DNA-binding response regulator OmpR (ompR-1) in Pseudomonas putida

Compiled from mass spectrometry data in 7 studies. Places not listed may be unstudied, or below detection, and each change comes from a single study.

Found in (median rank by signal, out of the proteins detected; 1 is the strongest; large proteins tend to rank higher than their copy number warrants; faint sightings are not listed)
cultured cells; rank 520 of 1800 (7 studies, 270 to 630)

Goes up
glucose with acetate vs glucose alone — Pseudomonas putida KT2440 wild-type strain cultures — 1.5x (n=3)

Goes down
acetate-evolved clone vs parental strain, both grown in 100 mM acetate — genome-reduced Pseudomonas putida KT2440 SEM1.4 cells grown on acetate minimal medium — 2.1x (n=4)